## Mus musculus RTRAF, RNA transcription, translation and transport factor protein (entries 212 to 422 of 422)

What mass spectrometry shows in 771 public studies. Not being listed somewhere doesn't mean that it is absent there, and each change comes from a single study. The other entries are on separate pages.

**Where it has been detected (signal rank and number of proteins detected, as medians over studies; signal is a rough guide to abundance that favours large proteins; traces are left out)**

- cortical neurons — #1400 of 5500 (7 studies, 820 to 2200)
- soleus muscle — #1200 of 4200 (7 studies, 740 to 1600)
- brain — #1300 of 4400 (43 studies, middle half 970 to 1500)
- small intestine — #1500 of 6000 (2 studies, 1300 to 1700)
- cultured hippocampal neurons — #1300 of 4400 (1 study)
- skeletal muscle — #1100 of 3600 (13 studies, middle half 860 to 1300)
- oocytes — #1000 of 2800 (6 studies, 560 to 2600)
- preosteoclasts — #1400 of 5600 (1 study)
- gonadal adipose tissue — #1500 of 6400 (1 study)
- heart — #1200 of 3800 (30 studies, middle half 960 to 1400)
- cardiac outflow tract — #1500 of 6200 (1 study)
- colon — #1100 of 3300 (12 studies, middle half 930 to 1600)
- heart infarct border zone — #1100 of 2900 (1 study)
- frontal cortex — #1400 of 5400 (2 studies, 1200 to 1700)
- Y1 cells — #1200 of 3400 (1 study)
- mesangial cells — #1200 of 3500 (1 study)
- cardiac endothelial cells — #920 of 2100 (1 study)
- forearm bone — #1600 of 6400 (1 study)
- thalamus — #1900 of 8800 (1 study)
- hippocampus — #1300 of 4200 (41 studies, middle half 1200 to 1700)
- lung neutrophils — #1300 of 4000 (2 studies, 1100 to 1500)
- mixed forebrain culture — #1200 of 3300 (1 study)
- LSK hematopoietic stem and progenitor cells — #790 of 1500 (1 study)
- left ventricle — #1400 of 4700 (6 studies, 610 to 1800)
- mast cells — #1600 of 6600 (1 study)
- tenocytes — #1600 of 6200 (1 study)
- glomerulus — #1300 of 4200 (5 studies, 1000 to 1600)
- hepatocytes — #1300 of 3900 (5 studies, 550 to 1600)
- subcutaneous white adipose tissue — #1600 of 6100 (3 studies, 1600 to 3000)
- sciatic nerve — #1500 of 5500 (6 studies, 1200 to 2200)
- sperm — #1300 of 4200 (3 studies, 930 to 2300)
- blood basophils — #1300 of 3700 (1 study)
- femur — #1700 of 6200 (1 study)
- medial prefrontal cortex — #1000 of 2400 (1 study)
- quadriceps muscle — #1200 of 3100 (3 studies, 620 to 1300)
- hippocampal slice culture — #900 of 1800 (1 study)
- leukemia stem cells — #1700 of 6100 (2 studies, 1300 to 2000)
- pelvis — #1700 of 6100 (1 study)
- lens fiber cells — #1000 of 2300 (1 study)
- hepatoma cells — #2000 of 8600 (1 study)
- gastrocnemius muscle — #1300 of 3400 (5 studies, 660 to 1400)
- late 2-cell embryo — #1600 of 5200 (2 studies, 1500 to 1700)
- Pfa1 embryonic fibroblasts — #960 of 1900 (1 study)
- colonic mucus — #870 of 1500 (1 study)
- pancreatic cancer cells — #1900 of 7100 (1 study)
- prostate — #1200 of 3100 (2 studies, 1200 to 1300)
- cardiomyocytes — #1700 of 5800 (2 studies, 1000 to 2400)
- cortex — #1500 of 4200 (3 studies, 1100 to 3000)
- small mesenteric artery — #740 of 1100 (1 study)
- middle cerebral artery — #740 of 1100 (1 study)
- late 1-cell embryo — #1600 of 5200 (2 studies, 1600 to 1700)
- brain endothelial cells — #1500 of 4300 (5 studies, 670 to 1900)
- paw skin — #1900 of 6900 (2 studies, 1500 to 2300)
- corpus callosum — #1600 of 5100 (2 studies, 1400 to 1900)
- C2C12 myoblasts — #950 of 1700 (1 study)
- peritoneal mast cells — #1600 of 4700 (1 study)
- colon crypt stem cells — #930 of 1600 (1 study)
- bone marrow-derived dendritic cells (Mus musculus with Murine coronavirus) — #1200 of 2600 (1 study)
- spinal cord — #1300 of 3300 (5 studies, 800 to 1700)
- motor cortex — #1100 of 2100 (1 study)
- subcutaneous adipose tissue — #1900 of 6200 (2 studies, 1800 to 2000)
- MPC3 cells — #1200 of 2500 (1 study)
- pancreatic beta cells — #1300 of 2700 (2 studies, 340 to 2200)
- gonadal white adipocytes — #2100 of 7600 (1 study)
- visceral adipose tissue — #1900 of 6300 (2 studies, 1800 to 2000)
- circle of Willis — #1500 of 4000 (1 study)
- abscess interface (Mus musculus with Staphylococcus aureus) — #1100 of 2200 (1 study)
- 3T3-L1 adipocytes — #1300 of 3000 (1 study)
- aortic arch — #1100 of 1900 (2 studies, 770 to 1400)
- colon (Mus musculus with Citrobacter rodentium) — #1700 of 4700 (1 study)
- rectus femoris muscle — #1300 of 2700 (1 study)
- Hoxb8-derived neutrophils — #1600 of 3900 (1 study)
- synovial fluid cells — #1400 of 3100 (1 study)
- RIL-175 cells — #1100 of 1900 (1 study)
- cortical thymic epithelial cells — #1400 of 2900 (1 study)
- cortical astrocytes — #1600 of 3900 (2 studies, 740 to 2500)
- gastric epithelial cells — #1700 of 4400 (1 study)
- colon enterocytes — #1000 of 1500 (1 study)
- kidney cortex — #1100 of 1700 (2 studies)
- inhibitory forebrain neurons — #1700 of 3800 (1 study)
- bone marrow-derived dendritic cells — #1500 of 2900 (2 studies, 1300 to 1600)
- glomerular endothelial cells — #1800 of 4000 (1 study)
- calvaria — #1900 of 4600 (1 study)
- bone marrow-derived macrophages (Mus musculus with Mycobacterium avium) — #1300 of 2100 (1 study)
- lymph node fibroblastic reticular cells — #1500 of 2800 (1 study)
- osteoclasts — #1600 of 3400 (1 study)
- splenic CD4+ T cells — #1200 of 1700 (1 study)
- triceps brachii muscle — #1300 of 2000 (1 study)
- brainstem — #1600 of 3300 (1 study)
- blood plasma — #1400 of 2400 (1 study)
- dorsal root ganglion macrophages — #1200 of 1900 (1 study)
- Hoxb8-FL cells — #1500 of 2600 (1 study)
- kidney abscess (Mus musculus with Staphylococcus aureus) — #1300 of 2100 (1 study)
- tibialis anterior muscle — #1300 of 2000 (3 studies, 750 to 1600)
- skeletal muscle fibers — #1300 of 1800 (1 study)
- liver endothelial cells — #1900 of 4100 (1 study)
- N9 microglia — #2400 of 6300 (1 study)
- cerebral microvessels — #1500 of 2300 (1 study)
- nucleus accumbens — #1800 of 3400 (2 studies, 750 to 2900)
- NSC-34 cells — #2600 of 6300 (1 study)
- spinal cord macrophages — #3400 of 8400 (1 study)
- adipose tissue — #3300 of 6500 (1 study)
- IMG microglial cells — #3700 of 7700 (2 studies, 2900 to 4500)
- hippocampal graft (Homo sapiens with Mus musculus) — #3700 of 7600 (1 study)
- cancer-associated fibroblasts — #3400 of 5500 (1 study)
- midbrain — #3500 of 5100 (1 study)
- thoracic aorta — #4700 of 7900 (1 study)

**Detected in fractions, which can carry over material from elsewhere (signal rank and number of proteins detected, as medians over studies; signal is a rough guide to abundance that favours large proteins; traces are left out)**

- prostate dorsolateral lobe, extracellular matrix — #100 of 1200 (1 study)
- embryonic stem cells, acid-extracted histones — #130 of 1200 (1 study)
- tail tendon, soluble fraction — #200 of 2600 (1 study)
- J774 macrophages, light membranes — #260 of 3100 (1 study)
- B16-F10 cells, protein aggregates — #180 of 1400 (1 study)
- retina, membranes — #410 of 4200 (1 study)
- brain, pericentric heterochromatin — #350 of 2800 (1 study)
- embryonic stem cells, nucleus — #540 of 5400 (2 studies, 340 to 750)
- iKras PDAC cells, RNA-bound proteins (OOPS interface) — #400 of 2600 (1 study)
- iKras PDAC cells, OOPS organic phase — #420 of 2800 (1 study)
- cortical neurons, membranes — #380 of 1900 (1 study)
- brain, nucleus — #480 of 3100 (1 study)
- mesothelial cells, membranes — #690 of 6000 (1 study)
- forebrain excitatory neurons, nucleus — #420 of 2100 (1 study)
- kidney, nuclear extract — #820 of 7200 (1 study)
- brain, synaptic vesicles — #600 of 3100 (1 study)
- cortical neuron soma, soma — #840 of 5800 (1 study)
- mesothelial cells, cytosol — #750 of 4200 (1 study)
- liver, pericentric heterochromatin — #560 of 2100 (1 study)
- inferior colliculus, synaptosome-enriched P2 fraction — #840 of 4700 (1 study)
- C2C12 cells, cytoplasm — #1000 of 6900 (1 study)
- embryonic fibroblasts, chromatin gradient fraction 2 — #560 of 1900 (1 study)
- embryonic stem cells, cytosol — #740 of 3300 (1 study)
- embryonic stem cells, chromatin — #980 of 5700 (2 studies, 810 to 1200)
- brain microvessels, microvascular fragments — #1200 of 9100 (1 study)
- bone marrow, cytoplasm — #1100 of 7300 (1 study)
- embryonic fibroblasts, membranes — #800 of 3700 (1 study)
- pluripotent stem cells, chromatin — #1000 of 5600 (1 study)
- cerebral cortex, cytosol — #1200 of 8200 (1 study)
- liver, nuclear extract — #1100 of 6500 (1 study)
- embryonic stem cells, nuclear extract — #810 of 3200 (2 studies, 660 to 950)
- pancreatic cancer cells, culture medium — #750 of 2800 (1 study)
- hippocampus, cytosol — #1300 of 7800 (1 study)
- early differentiated embryonic stem cells, chromatin — #950 of 4200 (1 study)
- liver, nucleus — #770 of 2800 (1 study)
- stem cells, chromatin — #970 of 4300 (1 study)
- gonadal white adipocytes, culture medium — #1300 of 6900 (1 study)
- epiblast stem cells, chromatin — #970 of 4000 (1 study)
- MH-S cells, extracellular vesicles — #1000 of 4300 (1 study)
- small intestinal epithelial cells, cytosol — #1100 of 4900 (1 study)
- C2C12 cells, nucleus — #1200 of 5800 (1 study)
- hepatic stellate cells, cytosol — #920 of 3100 (1 study)
- pancreas, soluble fraction — #1100 of 4000 (1 study)
- liver, cytoplasm — #1400 of 6600 (1 study)
- heart, membranes — #1200 of 4900 (1 study)
- spinal cord, insoluble fraction — #1100 of 3800 (1 study)
- small intestinal epithelial cells, membranes — #1400 of 6400 (1 study)
- lung, nuclear extract — #1800 of 7400 (1 study)
- hippocampus, synaptosomes — #2100 of 8100 (1 study)
- bone marrow, membranes — #2200 of 8500 (1 study)
- cerebral cortex, synaptosomes — #2400 of 8100 (1 study)

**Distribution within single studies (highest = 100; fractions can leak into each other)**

- podocytes 100, mesangial cells 62, glomerular endothelial cells 30
- spleen 100, thymus 63, lung 26
- microglia 100, BV-2 cells 49, cultured microglia 44
- large intestine 100, liver 83, kidney 80, heart 70, down to spleen 38
- fractions of neural stem cells: cytosol 100, whole 58, nucleus 36
- fractions of 4T1 cells: large extracellular vesicles 100, 2800 g pellet 90, small extracellular vesicles 53, blebbisomes 47, down to motile vesicles 23

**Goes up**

- trametinib plus nintedanib (3 days) vs untreated, in secreted proteins in concentrated culture supernatant of mouse 9091 pancreatic cancer cells: 1.5-fold (n=3)
- trametinib plus nintedanib (7 days) vs untreated, in secreted proteins in concentrated culture supernatant of mouse 9091 pancreatic cancer cells: 1.7-fold (n=3)
- angiotensin II infusion vs saline, in aorta segments of adult male Apoe-/- mice: 1.6-fold (n=48)
- Ant2 knockout vs wild type, in CD8 T cells from spleen of mice: quantified only in Ant2 knockout (n=5)
- wild-type C. rodentium-attached cells (6 dpi) vs uninfected, in EpCAM+ colonic epithelial cells sorted from distal colon of C57BL/6 mice: 1.3-fold (n=3)
- C. rodentium-attached vs non-attached cells, wild-type infection at 6 dpi, in EpCAM+ colonic epithelial cells sorted from distal colon of C57BL/6 mice: 1.3-fold (n=3)
- heterozygous Chchd10 mutant knock-in vs wild type, in heart tissue of mice: 1.4-fold (n=4)
- transfected Kdo2-lipid A (1 ng/mL, 24 h) vs untreated, in immortalized bone-marrow-derived macrophages from mice: 1.6-fold (n=3)
- DEN-induced tumor vs saline-treated liver, in mitochondria isolated from liver of adult C3H/HeJ mice: 1.8-fold (n=8)
- IL-4 and IL-33 vs untreated, in cultured primary mouse mast cells: 1.8-fold (n=4)
- IgE, IL-4 and IL-33 vs untreated, in cultured primary mouse mast cells: 1.5-fold (n=4)
- 4F mini-oocytes (day 21) vs in vivo fully grown oocytes, in oocyte-like cells (mini-oocytes) induced in culture from mouse embryonic stem cells vs fully grown oocytes collected from ovaries of mice: 1.8-fold (n=3)
- smooth muscle-specific LRP1 knockout vs wild type, in superior mesenteric artery of 14-week-old mice: 2-fold (n=4)

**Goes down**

- low-quality vs standard-quality feeder layer, medium at 16 h, in conditioned medium of lethally irradiated mouse 3T3-J2 fibroblast feeder cells: 1.8-fold (n=3)
- 3 months vs 1 month old, wild type, in crude synaptic vesicle fraction from brains of mice: 1.4-fold (n=3)
- CMTR1 conditional knockout (Emx1-Cre) vs wild type, in hippocampus of 10-week-old male mice: 1.3-fold (n=4)
- day 4 neutrophils vs day 0 progenitors, control cells, in neutrophils differentiated from mouse Hoxb8 cells for 4 days vs mouse Hoxb8 cell-derived progenitors, before differentiation: 2-fold (n=3)
- valinomycin with oleic acid vs valinomycin alone, in mouse NIH-3T3 fibroblasts: quantified only in Valinomycin (n=3)
- skin incision vs sham, in skin of mice: 2.1-fold (n=3)

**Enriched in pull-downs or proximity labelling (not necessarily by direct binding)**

- anti-EZH2 pull-down vs IgG control, in immunoprecipitates from the cytoplasmic fraction of mouse B16 melanoma cells: 2.3-fold (n=3)
- anti-RBM5 rabbit antibody pull-down vs no-antibody control, wild type, in brain tissue of wild-type and R6/2 Huntington's disease model mice, co-immunoprecipitation: 3.1-fold (n=4)
- MECP2 BioID pull-down vs luciferase BioID control, in BioID streptavidin pull-downs from cultured mouse cortical neurons: 2.3-fold (n=3)
- anti-TPR IP vs control rabbit serum IP, in immunoprecipitates from wild-type E16.5 foetal testes of mice: 2.2-fold (n=3)
- GST-Zfp697 pull-down vs GST alone, in GST pull-downs from nuclear extracts of livers of adult male C57BL/6N mice: 4.4-fold (n=3)
- wild-type SFPQ pull-down vs empty vector, in co-immunoprecipitations from mouse N2A cells expressing HA-tagged human SFPQ variants or empty vector: 2.3-fold (n=4)
- altSFPQ pull-down vs empty vector, in co-immunoprecipitations from mouse N2A cells expressing HA-tagged human SFPQ variants or empty vector: 2.2-fold (n=4)
- NLS-truncated SFPQ pull-down vs empty vector, in co-immunoprecipitations from mouse N2A cells expressing HA-tagged human SFPQ variants or empty vector: 2.3-fold (n=4)
- double-stranded ISD vs single-stranded ISD DNA, in nucleic acid affinity pull-downs from lysates of mouse RAW 264.7 macrophages: quantified only in dsISD DNA (n=4)
- RNA:ISD hybrid vs single-stranded ISD DNA, in nucleic acid affinity pull-downs from lysates of mouse RAW 264.7 macrophages: quantified only in RNA:DNA hybrid (n=4)
- 5' triphosphate ssRNA vs 5' hydroxyl ssRNA, in nucleic acid affinity pull-downs from lysates of mouse RAW 264.7 macrophages: 7.1-fold (n=4)
- B2 SINE 5' fragment RNA pull-down vs biotin-only pull-down, in sciatic nerve axoplasm of mice, pulled down with biotinylated RNA: 3.6-fold (n=3)
- B2 SINE 3' fragment RNA pull-down vs biotin-only pull-down, in sciatic nerve axoplasm of mice, pulled down with biotinylated RNA: 2.9-fold (n=3)

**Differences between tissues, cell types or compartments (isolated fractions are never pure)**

- MoVes vs small EVs, in extracellular vesicles from mouse 4T1 breast cancer cells: 2.1-fold lower (n=3)
- MoVes vs large EVs, in extracellular vesicles from mouse 4T1 breast cancer cells: 5-fold lower (n=3)
- cerebellum vs hippocampus, males, in Mus musculus synaptic membranes: 1.8-fold higher (n=4)
- GFP-positive interneurons vs GFP-negative cells, both sham, in Mus musculus: 1.9-fold higher (n=6)
- dentate gyrus granule cells vs CA pyramidal cells, in Mus musculus: 1.8-fold higher (n=2)
- kidney vs liver, ZT4, in Mus musculus nuclear extract: 1.5-fold higher (n=3)
- lung vs liver, ZT7, in Mus musculus nuclear extract: 2.3-fold lower (n=3)
- mesangial cells vs endothelial cells, in Mus musculus: 2-fold higher (n=5)
- nucleus vs whole cell input, in mouse neural stem cells: 1.5-fold lower (n=4)
- nucleus vs cytosol, in mouse neural stem cells: 2.7-fold lower (n=4)
- podocytes vs endothelial cells, in Mus musculus: 2.4-fold higher (n=5)
- TIS vs parental cell lysate, in Mus musculus T-cell blasts: 2.1-fold lower (n=3)
- exosomes vs parental cell lysate, in Mus musculus T-cell blasts: 2.6-fold lower (n=3)
- TIS vs parental cell lysate, in Mus musculus T-cell blasts: 1.7-fold lower (n=3)
- thymus vs spleen, in Mus musculus: 1.7-fold lower (n=3)